## Fbxo5 F-box only protein 5, Mus musculus

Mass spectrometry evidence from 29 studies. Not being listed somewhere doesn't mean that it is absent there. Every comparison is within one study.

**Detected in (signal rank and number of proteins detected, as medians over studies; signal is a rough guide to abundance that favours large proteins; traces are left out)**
  MutuDC cells — #3100 of 6400 (1 study)
  pluripotent stem cells — #3600 of 7000 (1 study)
  lymph node T cells — #4400 of 7000 (1 study)
  somites — #4700 of 7800 (1 study)
  posterior presomitic mesoderm — #4700 of 7800 (1 study)
  anterior presomitic mesoderm — #4800 of 7800 (1 study)
  embryonic stem cells — #4900 of 7200 (3 studies, 4100 to 5700)
  ML-1 cells — #4800 of 7000 (1 study)
  Hepa 1-6 cells — #5300 of 7800 (1 study)
  T cells — #5200 of 7400 (1 study)

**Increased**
  anti-CD40 + IL-4 (40 h) vs naive [B cells purified from lymph nodes of adult C57BL/6 mice]: quantified only in CD40 + IL-4 (n=3)
  anti-IgM (40 h) vs naive [B cells purified from lymph nodes of adult C57BL/6 mice]: quantified only in IgM (n=3)
  anti-IgM + anti-CD40 (40 h) vs naive [B cells purified from lymph nodes of adult C57BL/6 mice]: quantified only in IgM + CD40 (n=3)
  anti-IgM + anti-CD40 + IL-4 (40 h) vs naive [B cells purified from lymph nodes of adult C57BL/6 mice]: quantified only in IgM + CD40 + IL-4 (n=3)
  anti-IgM + IL-4 (40 h) vs naive [B cells purified from lymph nodes of adult C57BL/6 mice]: quantified only in IgM + IL-4 (n=3)
  S phase vs late G1 phase [activated OT-1 CD8 T cells expanded in culture from mouse lymph nodes, fixed and sorted by cell cycle phase]: 1.9-fold (n=3)
  CD3/CD28 stimulation for 48 h vs not stimulated, Foxk1 knockout [CD8+ T cells from wild-type mice]: quantified only in KO 48 h (n=4)
  48 h vs 0 h [mouse embryonic stem cell-derived gastruloids]: quantified only in 48 h (n=3)

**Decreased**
  rapamycin vs no rapamycin, both with anti-IgM + anti-CD40 + IL-4 [primary B cells from mouse lymph nodes, activated in culture]: quantified only in IgM+CD40+IL-4 (n=3)
  TLR9 ligand added vs none, in wild-type B cells stimulated with anti-IgM and anti-CD40 [splenic CD23+ B cells from mice, purified and stimulated in vitro]: 1.9-fold (n=4)
  TLR9 ligand added vs none, in Rock1 knockout B cells stimulated with anti-IgM and anti-CD40 [splenic CD23+ B cells from mice, purified and stimulated in vitro]: 2-fold (n=4)
  midostaurin (100 nM, 24 h) vs untreated [subcellular fractions of mouse Ba/F3 cells expressing FLT3-ITD in the juxtamembrane domain]: 5.7-fold (n=3)
  adenine-induced chronic kidney disease vs control diet, both vehicle-treated [tibial bone marrow of adult male C57BL/6JCrl mice]: 2-fold (n=5)
  Foxk1 knockout vs wild type, CD3/CD28 stimulation for 24 h [CD8+ T cells from wild-type mice]: 1.6-fold (n=4)
  200 nM halofuginone (5 h) vs untreated, in eIF2α S/S cells [mouse embryonic fibroblasts with wild-type eIF2α (S/S)]: 2.5-fold (n=2)
  200 nM halofuginone (5 h) vs untreated, in eIF2α A/A cells [mouse embryonic fibroblasts with non-phosphorylatable eIF2α (S51A, A/A)]: 2.5-fold (n=2)
  LB100 vs control shRNA without drug, both after 3 h telomere uncapping at 37 °C [TRF2ts Trf2-/-;p53-/- mouse embryonic fibroblasts]: 1.5-fold (n=3)
  serum/LIF steady state vs 2iL ground state [mouse E14Tg2a embryonic stem cells]: quantified only in 2iL ground state (n=3)
  Ctu1 knockout vs control, both with 50 nM rapamycin [mouse EPP2 pancreatic cancer cells with doxycycline-induced Cas9]: 1.7-fold (n=5)
  Elp3 knockout vs control, both with 50 nM rapamycin [mouse EPP2 pancreatic cancer cells with doxycycline-induced Cas9]: 1.9-fold (n=5)
  50 nM rapamycin (40 h) vs DMSO in Elp3 knockout cells [mouse EPP2 pancreatic cancer cells with doxycycline-induced Cas9]: 1.7-fold (n=5)
  120 h vs 0 h [mouse embryonic stem cell-derived gastruloids]: quantified only in 0 h (n=3)
  IgE and IL-33 vs untreated [cultured primary mouse mast cells]: 2.3-fold (n=4)
  IL-4 and IL-33 vs untreated [cultured primary mouse mast cells]: 2.5-fold (n=4)
  CpG vs mock [MutuDC dendritic cell line from mouse]: quantified only in mock (n=3)
  bafilomycin A1 vs mock [MutuDC dendritic cell line from mouse]: 3.5-fold (n=3)
  4 weeks vs 1 week of age [spleen of C57BL/6J mice]: 3-fold (n=10)
  IL-1β and IL-23 (psoriatic) vs IL-7 alone (homeostatic) [in vitro-expanded IL-17-producing γδ T cells from mouse lymph nodes]: 1.8-fold (n=12)

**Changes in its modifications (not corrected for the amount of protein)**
  S108 phosphorylation (UID100937): 0.1 Gy X-rays vs unirradiated, 0.5 h after irradiation [mouse IB10 embryonic stem cells]: 1.6-fold higher (n=6)
  S108 phosphorylation (UID100937): 1 Gy X-rays vs unirradiated, 4 h after irradiation [mouse IB10 embryonic stem cells]: 1.8-fold higher (n=6)
  S13 phosphorylation (Q7TSG3): 4OHT induction of cRAF-ErT2 (2 h) vs non-induced, both with DMSO [Erk1-knockout, Erk2-null mouse embryonic stem cells expressing analogue-sensitive Erk2 Q103A and inducible cRAF-ErT2]: 1.5-fold lower (n=3)
  S157 phosphorylation (Q7TSG3): Ybx1 shRNA knockdown vs non-targeting shRNA [mouse Ba/F3 pro-B cells expressing JAK2 V617F]: 1.9-fold lower (n=4)
  S157 phosphorylation (Q7TSG3): quizartinib (24 h) vs untreated [mouse Ba/F3 cells expressing FLT3-ITD with the insertion in the juxtamembrane domain]: 2-fold lower (n=4)
  T288 and/or T289 and/or Y292 phosphorylation (Q7TSG3): TNF vs untreated, both insulin-stimulated [mouse 3T3-L1 adipocytes differentiated in culture]: 3.7-fold higher (n=4)